## Small molecules identified in an ethanol extract of tomato ketchup (Solanum lycopersicum)

Tomato ketchup was frozen, extracted with ethanol and analysed by reverse-phase liquid chromatography with positive-mode tandem mass spectrometry. Compounds were named by matching fragment spectra against reference libraries, which recovers only a small fraction of a food's contents. Ketchup is a cooked tomato concentrate with added sugar, vinegar and spices.

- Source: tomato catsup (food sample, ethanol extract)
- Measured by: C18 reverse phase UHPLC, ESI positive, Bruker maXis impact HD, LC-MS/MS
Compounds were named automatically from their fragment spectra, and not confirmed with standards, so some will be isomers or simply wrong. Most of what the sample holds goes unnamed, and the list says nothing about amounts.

1-beta-D-Glucopyranosyl-tryptophan; Feruloyltyramine; Phenylalanine; Tetrahydroharman-3-carboxylic acid; Tomatidine.

Tomatidine is the steroidal alkaloid aglycone of tomatine, a defence compound of tomato. Tetrahydroharman-3-carboxylic acid and glucosyl-tryptophan are tryptophan derivatives known from processed and heated fruit products. Feruloyltyramine is a hydroxycinnamic acid amide found in Solanaceae.